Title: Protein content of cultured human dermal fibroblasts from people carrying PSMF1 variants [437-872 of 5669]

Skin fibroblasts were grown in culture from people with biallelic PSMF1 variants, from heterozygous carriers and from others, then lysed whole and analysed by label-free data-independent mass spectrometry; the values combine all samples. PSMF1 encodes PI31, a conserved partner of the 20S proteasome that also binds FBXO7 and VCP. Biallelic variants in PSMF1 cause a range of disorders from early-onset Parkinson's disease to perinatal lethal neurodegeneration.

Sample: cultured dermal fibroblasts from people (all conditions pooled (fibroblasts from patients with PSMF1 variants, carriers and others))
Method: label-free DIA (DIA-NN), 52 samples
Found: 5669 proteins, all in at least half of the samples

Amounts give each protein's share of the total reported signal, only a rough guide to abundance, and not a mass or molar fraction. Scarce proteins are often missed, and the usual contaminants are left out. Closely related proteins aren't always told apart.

Gene,Accession,Abundance (%),Found in
VARS1,P26640,0.04,52/52
RNPEP,Q9H4A4,0.04,52/52
COMT,P21964,0.04,52/52
PCBP2,Q15366,0.04,52/52
PPIC,P45877,0.04,52/52
YBX3/YBX1,P16989,0.039,52/52
HNRNPA3,P51991,0.039,52/52
UGDH,O60701,0.039,52/52
MMP14,P50281,0.039,52/52
SEC22B,O75396,0.039,52/52
EMP3,P54852,0.039,52/52
LAMP2,P13473,0.039,52/52
ARF6,P62330,0.039,52/52
HNRNPU,Q00839,0.039,52/52
ATP6V1A,P38606,0.039,52/52
RPL11,P62913,0.039,52/52
FKBP11,Q9NYL4,0.039,52/52
PFN2,P35080,0.039,52/52
GLRX3,O76003,0.039,52/52
PAFAH1B2,P68402,0.039,52/52
CAPZA2,P47755,0.039,52/52
HADHA,P40939,0.038,52/52
DDT,P30046,0.038,52/52
RPL15,P61313,0.038,52/52
CCT8,P50990,0.038,52/52
AHCY,P23526,0.038,52/52
CD63,P08962,0.038,52/52
SRSF3,P84103,0.038,52/52
RPL8,P62917,0.038,52/52
UBE2V1/UBE2V2,Q13404,0.038,52/52
ASNS,P08243,0.038,52/52
CTSZ,Q9UBR2,0.038,52/52
SEPTIN9,Q9UHD8,0.037,52/52
PPP2R1A,P30153,0.037,52/52
EIF3I,Q13347,0.037,52/52
YWHAH,Q04917,0.037,52/52
CCT2,P78371,0.037,52/52
GREM1,O60565,0.037,52/52
MRC2,Q9UBG0,0.037,52/52
ACTR1B/ACTR1A,P42025,0.037,52/52
AP2B1,P63010,0.037,52/52
EPHX1,P07099,0.037,52/52
RPL28,P46779,0.037,52/52
PTGES3,Q15185,0.037,52/52
CSTB,P04080,0.036,52/52
PRKDC,P78527,0.036,52/52
UBE2N,P61088,0.036,52/52
SARS1,P49591,0.036,52/52
ASS1,P00966,0.036,52/52
SNRPD3,P62318,0.036,52/52
AKR1B1,P15121,0.036,52/52
AMPD2,Q01433,0.036,52/52
PSMA6,P60900,0.036,52/52
PDLIM5,Q96HC4,0.036,52/52
TMED7,Q9Y3B3,0.036,52/52
GNAS,P63092,0.036,52/52
RHEB,Q15382,0.035,52/52
AP2M1,Q96CW1,0.035,52/52
FBL,P22087,0.035,52/52
CRIP2,P52943,0.035,52/52
ILK,Q13418,0.035,52/52
PPA1,Q15181,0.035,52/52
CCT4,P50991,0.035,52/52
NEK7,Q8TDX7,0.035,52/52
MFGE8,Q08431,0.035,52/52
TBCA,O75347,0.035,52/52
SCP2,P22307,0.035,52/52
CS,O75390,0.035,52/52
G6PD,P11413,0.035,52/52
HNRNPD,Q14103,0.035,52/52
WBP11,Q9Y2W2,0.035,52/52
RPS6,P62753,0.034,52/52
PPP1CC/PPP1CA/PPP1CB,P36873,0.034,52/52
RPS17,P08708,0.034,52/52
SLC25A4/SLC25A6,P12235,0.034,52/52
PHB1,P35232,0.034,52/52
SPTBN1,Q01082,0.034,52/52
TCP1,P17987,0.034,52/52
PTBP1,P26599,0.034,52/52
PDCD6IP,Q8WUM4,0.034,52/52
HYOU1,Q9Y4L1,0.034,52/52
TFG,Q92734,0.034,52/52
TLN2,Q9Y4G6,0.034,52/52
SEC23A,Q15436,0.034,52/52
SPTAN1,Q13813,0.034,52/52
PCBP3/PCBP1/PCBP2,P57721,0.034,52/52
CCT3,P49368,0.034,52/52
HLA-A,P04439,0.034,52/52
PSMA3,P25788,0.034,52/52
DAB2,P98082,0.034,52/52
BGN,P21810,0.033,52/52
CPNE1,Q99829,0.033,52/52
EIF4H,Q15056,0.033,52/52
ARL8B,Q9NVJ2,0.033,52/52
PSMB1,P20618,0.033,52/52
FAHD1,Q6P587,0.033,52/52
SYNPO2,Q9UMS6,0.033,52/52
GMPS,P49915,0.033,52/52
MOGS,Q13724,0.033,52/52
CD47,Q08722,0.033,52/52
BASP1,P80723,0.033,52/52
REXO2,Q9Y3B8,0.033,52/52
AARS1,P49588,0.033,52/52
LPP,Q93052,0.033,52/52
ARHGAP1,Q07960,0.033,52/52
RPL19,P84098,0.033,52/52
GLO1,Q04760,0.033,52/52
RRAS,P10301,0.032,52/52
MFAP4,P55083,0.032,52/52
SRP54,P61011,0.032,52/52
PYGB,P11216,0.032,52/52
TPT1,P13693,0.032,52/52
PSMD2,Q13200,0.032,52/52
DYNC1LI2,O43237,0.032,52/52
KLC1,Q07866,0.032,52/52
MACROH2A1,O75367,0.032,52/52
ACLY,P53396,0.032,52/52
ATP5PO,P48047,0.032,52/52
HSPD1,P10809,0.032,52/52
NAP1L1,P55209,0.032,52/52
EIF4A2,Q14240,0.032,52/52
SEC61A1,P61619,0.032,52/52
TRIP10,Q15642,0.032,52/52
APMAP,Q9HDC9,0.032,52/52
S100A13,Q99584,0.032,52/52
MYO1B,O43795,0.032,52/52
ESD,P10768,0.032,52/52
DDB1,Q16531,0.032,52/52
S100A11,P31949,0.032,52/52
DCTN1,Q14203,0.032,52/52
ALDH1B1,P30837,0.032,52/52
PRDX3,P30048,0.032,52/52
GLS,O94925,0.032,52/52
CYCS,P99999,0.032,52/52
ASAH1,Q13510,0.032,52/52
PSMB4,P28070,0.031,52/52
CAND1,Q86VP6,0.031,52/52
HADHB,P55084,0.031,52/52
PFKP,Q01813,0.031,52/52
USP14,P54578,0.031,52/52
FTL,P02792,0.031,52/52
ALDOC,P09972,0.031,52/52
SERPINB6,P35237,0.031,52/52
ARSB,P15848,0.031,52/52
ATP2B4,P23634,0.031,52/52
AHNAK2,Q8IVF2,0.031,52/52
FERMT2,Q96AC1,0.031,52/52
SRM,P19623,0.031,52/52
ATP5F1C,P36542,0.031,52/52
KPNB1,Q14974,0.031,52/52
YARS1,P54577,0.031,52/52
RHOC,P08134,0.031,52/52
SBDS,Q9Y3A5,0.031,52/52
PPP1CB,P62140,0.031,52/52
RPS15,P62841,0.031,52/52
RPL36,Q9Y3U8,0.031,52/52
CDC37,Q16543,0.03,52/52
LMAN1,P49257,0.03,52/52
KIF5B,P33176,0.03,52/52
RPL32,P62910,0.03,52/52
NARS1,O43776,0.03,52/52
RPS27L,Q71UM5,0.03,52/52
STRAP,Q9Y3F4,0.03,52/52
VPS26A,O75436,0.03,52/52
GPS1,Q13098,0.03,52/52
MAPRE1,Q15691,0.03,52/52
PSMB7,Q99436,0.03,52/52
PSMC3,P17980,0.03,52/52
IPO5,O00410,0.03,52/52
ATL3,Q6DD88,0.03,52/52
MAPK1,P28482,0.03,52/52
RAB3GAP1,Q15042,0.03,52/52
RAB2A/RAB2B,P61019,0.03,52/52
RAB10,P61026,0.03,52/52
RAB23,Q9ULC3,0.029,52/52
KPNA3,O00505,0.029,52/52
H2AC20/H2AC18,Q16777,0.029,52/52
SNX3,O60493,0.029,52/52
CCT7,Q99832,0.029,52/52
SPCS2,Q15005,0.029,52/52
COTL1,Q14019,0.029,52/52
PLOD2,O00469,0.029,52/52
ALDH7A1,P49419,0.029,52/52
SEC31A,O94979,0.029,52/52
IDH1,O75874,0.029,52/52
C1orf198,Q9H425,0.029,52/52
GDI1,P31150,0.029,52/52
UQCRC2,P22695,0.029,52/52
RPL18,Q07020,0.029,52/52
PLD3,Q8IV08,0.029,52/52
UBE2D3/UBE2D2,P61077,0.029,52/52
CCT5,P48643,0.028,52/52
OLA1,Q9NTK5,0.028,52/52
RAB35,Q15286,0.028,52/52
HK1,P19367,0.028,52/52
SYNCRIP,O60506,0.028,52/52
CCT6A,P40227,0.028,52/52
ANXA11,P50995,0.028,52/52
COX4I1,P13073,0.028,52/52
IMPA1,P29218,0.028,52/52
FSTL1,Q12841,0.028,52/52
EMILIN1,Q9Y6C2,0.028,52/52
CAPNS1,P04632,0.028,52/52
ACAA1,P09110,0.028,52/52
HSPB7,Q9UBY9,0.028,52/52
REEP5,Q00765,0.028,52/52
H1-0,P07305,0.028,52/52
TXNDC17,Q9BRA2,0.028,52/52
XPNPEP1,Q9NQW7,0.028,52/52
CRTAP,O75718,0.028,52/52
ARCN1,P48444,0.028,52/52
ERP44,Q9BS26,0.028,52/52
OTUB1,Q96FW1,0.027,52/52
STX7,O15400,0.027,52/52
PSMB6,P28072,0.027,52/52
HSD17B12,Q53GQ0,0.027,52/52
ALDH1L2,Q3SY69,0.027,52/52
SPTB/SPTBN1,P11277,0.027,52/52
MYLK,Q15746,0.027,52/52
RTCB,Q9Y3I0,0.027,52/52
PSMD7,P51665,0.027,52/52
HNRNPUL2,Q1KMD3,0.027,52/52
RPS21,P63220,0.027,52/52
AKR1C3,P42330,0.027,52/52
COPB1,P53618,0.027,52/52
VPS35,Q96QK1,0.027,52/52
PSMC5,P62195,0.027,52/52
PLOD1,Q02809,0.027,52/52
FBLN5,Q9UBX5,0.027,52/52
RUFY3,Q7L099,0.027,52/52
ARL3,P36405,0.027,52/52
MPRIP,Q6WCQ1,0.027,52/52
ITGB5,P18084,0.027,52/52
PSMA2,P25787,0.027,52/52
RPS28,P62857,0.027,52/52
PRKAR1A,P10644,0.027,52/52
NIBAN2,Q96TA1,0.027,52/52
PGM3,O95394,0.026,52/52
SCARB2,Q14108,0.026,52/52
LEMD2,Q8NC56,0.026,52/52
NUCKS1,Q9H1E3,0.026,52/52
USP9X,Q93008,0.026,52/52
ERGIC1,Q969X5,0.026,52/52
PSMC2,P35998,0.026,52/52
NAE1,Q13564,0.026,52/52
PFKL,P17858,0.026,52/52
DCTN2,Q13561,0.026,52/52
PSME1,Q06323,0.026,52/52
HMGB1,P09429,0.026,52/52
GNB2,P62879,0.026,52/52
CPQ,Q9Y646,0.026,52/52
RAB18,Q9NP72,0.026,52/52
EIF3E,P60228,0.026,52/52
IARS1,P41252,0.026,52/52
RARS1,P54136,0.026,52/52
PAFAH1B1,P43034,0.026,52/52
MAP1B,P46821,0.026,52/52
EPRS1,P07814,0.026,52/52
HP1BP3,Q5SSJ5,0.026,52/52
HM13,Q8TCT9,0.026,52/52
TPD52L2,O43399,0.026,52/52
TMX3,Q96JJ7,0.026,52/52
ERLIN2,O94905,0.026,52/52
HSPA2,P54652,0.025,52/52
CAPN1,P07384,0.025,52/52
ITGA5,P08648,0.025,52/52
PPP2CB/PPP2CA,P62714,0.025,52/52
SNRPB/SNRPN,P14678,0.025,52/52
PYGL,P06737,0.025,52/52
USP5,P45974,0.025,52/52
NSF,P46459,0.025,52/52
GBA1,P04062,0.025,52/52
SET,Q01105,0.025,52/52
AGL,P35573,0.025,52/52
VPS4B,O75351,0.025,52/52
VAPA,Q9P0L0,0.025,52/52
RAB11FIP5,Q9BXF6,0.025,52/52
SNX9,Q9Y5X1,0.025,52/52
ARL6IP5,O75915,0.025,52/52
DDX3X/DDX3Y,O00571,0.025,52/52
RRBP1,Q9P2E9,0.025,52/52
DHRS7,Q9Y394,0.025,52/52
DERA,Q9Y315,0.025,52/52
ANXA7,P20073,0.025,52/52
SEC61B,P60468,0.025,52/52
DPP7,Q9UHL4,0.024,52/52
CEP170,Q5SW79,0.024,52/52
EIF2S3,P41091,0.024,52/52
PGRMC1,O00264,0.024,52/52
SAR1A,Q9NR31,0.024,52/52
ATP6V1B1/ATP6V1B2,P15313,0.024,52/52
OXSR1,O95747,0.024,52/52
GNS,P15586,0.024,52/52
GAA,P10253,0.024,52/52
EFEMP1,Q12805,0.024,52/52
ACTR1A,P61163,0.024,52/52
DARS1,P14868,0.024,52/52
G3BP1,Q13283,0.024,52/52
ATP5PB,P24539,0.024,52/52
DLST,P36957,0.024,52/52
CYBRD1,Q53TN4,0.024,52/52
KYAT3,Q6YP21,0.024,52/52
SOD2,P04179,0.024,52/52
NANS,Q9NR45,0.024,52/52
HNRNPM,P52272,0.024,52/52
CKB,P12277,0.024,52/52
PARVA,Q9NVD7,0.024,52/52
AP2A1,O95782,0.023,52/52
RND3,P61587,0.023,52/52
GYG1,P46976,0.023,52/52
BST1,Q10588,0.023,52/52
RBMX/RBMXL1,P38159,0.023,52/52
GOT2,P00505,0.023,52/52
DDX39B,Q13838,0.023,52/52
SNRPE,P62304,0.023,52/52
HSPA4,P34932,0.023,52/52
SLC3A2,P08195,0.023,52/52
RAB11B,Q15907,0.023,52/52
HNRNPDL,O14979,0.023,52/52
NACA,E9PAV3,0.023,52/52
RUVBL1,Q9Y265,0.023,52/52
PRKACA/PRKACB,P17612,0.023,52/52
FBN2,P35556,0.023,52/52
SNX6,Q9UNH7,0.023,52/52
DYNC1I2,Q13409,0.023,52/52
SNTB2,Q13425,0.023,52/52
CDH13,P55290,0.023,52/52
ASPH,Q12797,0.023,52/52
LMOD1,P29536,0.023,52/52
TUFM,P49411,0.023,52/52
RPS27/RPS27L,P42677,0.023,52/52
GFPT1,Q06210,0.023,52/52
GPC1,P35052,0.023,52/52
SFPQ,P23246,0.023,52/52
CAPG,P40121,0.023,52/52
TSPO,P30536,0.023,52/52
RRAS2,P62070,0.023,52/52
CCDC80,Q76M96,0.023,52/52
GLOD4,Q9HC38,0.023,52/52
SLIT3,O75094,0.023,52/52
HNRNPA0,Q13151,0.023,52/52
GPX8,Q8TED1,0.023,52/52
RPL37A,P61513,0.023,52/52
UTRN,P46939,0.023,52/52
PEPD,P12955,0.023,52/52
SERPING1,P05155,0.023,52/52
GET3,O43681,0.023,52/52
SEC24D,O94855,0.023,52/52
ARL1,P40616,0.023,52/52
AKR1D1,P51857,0.022,52/52
EIF2S1,P05198,0.022,52/52
SEC11A,P67812,0.022,52/52
MANF,P55145,0.022,52/52
DCUN1D1,Q96GG9,0.022,52/52
TARS1,P26639,0.022,52/52
EIF2S2,P20042,0.022,52/52
HLA-G,P17693,0.022,52/52
PSMD8,P48556,0.022,52/52
PTK7,Q13308,0.022,52/52
PALM2AKAP2,Q9Y2D5,0.022,52/52
GNL1,P36915,0.022,52/52
DNAJC13,O75165,0.022,52/52
ATIC,P31939,0.022,52/52
PDAP1,Q13442,0.022,52/52
YKT6,O15498,0.022,52/52
COPB2,P35606,0.022,52/52
SCRN1,Q12765,0.022,52/52
MFAP2,P55001,0.022,52/52
CAVIN2,O95810,0.022,52/52
SGCD,Q92629,0.022,52/52
PSMD14,O00487,0.022,52/52
HNRNPL,P14866,0.022,52/52
ABHD14B,Q96IU4,0.022,52/52
GPX1,P07203,0.022,52/52
VKORC1,Q9BQB6,0.022,52/52
EIF4A3,P38919,0.022,52/52
TGOLN2,O43493,0.021,52/52
BAG2,O95816,0.021,52/52
EPB41L2,O43491,0.021,52/52
VPS4A,Q9UN37,0.021,52/52
SUB1,P53999,0.021,52/52
ETFA,P13804,0.021,52/52
PRPF8,Q6P2Q9,0.021,52/52
RPS29,P62273,0.021,52/52
PSMC1,P62191,0.021,52/52
DDX1,Q92499,0.021,52/52
ITGAV,P06756,0.021,52/52
ESYT2,A0FGR8,0.021,52/52
AP3B1,O00203,0.021,52/52
RFTN1,Q14699,0.021,52/52
COL5A1,P20908,0.021,52/52
SRSF7,Q16629,0.021,52/52
SYPL1,Q16563,0.021,52/52
SRSF1,Q07955,0.021,52/52
APRT,P07741,0.021,52/52
ITGA1,P56199,0.021,52/52
LANCL1,O43813,0.021,52/52
ALDH2,P05091,0.021,52/52
CRIP1,P50238,0.021,52/52
SF3B2,Q13435,0.021,52/52
PDCD6,O75340,0.021,52/52
VASP,P50552,0.021,52/52
PTMS,P20962,0.021,52/52
VPS29,Q9UBQ0,0.021,52/52
SEC23IP,Q9Y6Y8,0.021,52/52
DCN,P07585,0.021,52/52
MT-ATP6,P00846,0.021,52/52
COL3A1,P02461,0.021,52/52
CAST,P20810,0.021,52/52
YAP1,P46937,0.021,52/52
DDAH2,O95865,0.021,52/52
ALDH1L1/ALDH1L2,O75891,0.021,52/52
ANP32B,Q92688,0.02,52/52
PICALM,Q13492,0.02,52/52
UBE2L3,P68036,0.02,52/52
CNP,P09543,0.02,52/52
ARSA,P15289,0.02,52/52
STX12,Q86Y82,0.02,52/52
CAMK2D,Q13557,0.02,52/52
SERPINE1,P05121,0.02,52/52
CORO1B,Q9BR76,0.02,52/52
PRSS23,O95084,0.02,52/52
P3H1,Q32P28,0.02,52/52
NEXN,Q0ZGT2,0.02,52/52
COPG2,Q9UBF2,0.02,52/52
PCMT1,P22061,0.02,52/52
CARS1,P49589,0.02,52/52
EHD1,Q9H4M9,0.02,52/52
LAP3,P28838,0.02,52/52
VAMP2/VAMP3,P63027,0.02,52/52
MBOAT7,Q96N66,0.02,52/52
ALDH1A1,P00352,0.02,51/52
STAT2,P52630,0.02,52/52
CARHSP1,Q9Y2V2,0.02,52/52
PDXK,O00764,0.02,52/52
MGST3,O14880,0.02,52/52